Mesocricetus auratus Abcb7, Iron-sulfur clusters transporter ABCB7 mitochondrial

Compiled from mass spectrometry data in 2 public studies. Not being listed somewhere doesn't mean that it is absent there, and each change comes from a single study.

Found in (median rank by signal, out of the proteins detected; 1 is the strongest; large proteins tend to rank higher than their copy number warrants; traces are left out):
BHK-21 cells; #1800 of 7000 (1 study)
inferior colliculus; #1600 of 5000 (1 study)

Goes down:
hamster BHK-21 fibroblast cells | 4 °C cold exposure vs 37 °C | 1.4× (n=4)